CL 68:3

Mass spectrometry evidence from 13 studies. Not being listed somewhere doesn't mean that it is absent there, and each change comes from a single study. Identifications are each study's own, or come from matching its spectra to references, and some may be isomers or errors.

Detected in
Huh7 cells (Homo sapiens) — 1 study
Huh-7 Lok cells (Homo sapiens) — 1 study
GSC 8-11 cells (Homo sapiens) — 1 study
BT-549 cells (Homo sapiens) — 1 study
A375 cells (Homo sapiens) — 1 study
sciatic nerve (Mus musculus) — 1 study
cerebral cortex (Mus musculus) — 1 study
liver (Mus musculus) — 1 study
skeletal muscle (Mus musculus) — 1 study
kidney (Mus musculus) — 1 study
retina (Mus musculus) — 1 study
inguinal adipose tissue (Mus musculus) — 1 study
perigonadal adipose tissue (Mus musculus) — 1 study
cultured cells (Mycoplasma mycoides) — 1 study
cultured cells (Streptococcus pyogenes) — 1 study

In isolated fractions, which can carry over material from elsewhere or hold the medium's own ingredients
RAW264.7 cells, dense microsomes (Mus musculus) — 1 study
RAW264.7 cells, mitochondria (Mus musculus) — 1 study
RAW264.7 cells, plasma membrane (Mus musculus) — 1 study

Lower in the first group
cerebral cortex of male C57BL/6J mice | aged (112 weeks) vs young (8 weeks) | 1.9× (n=5)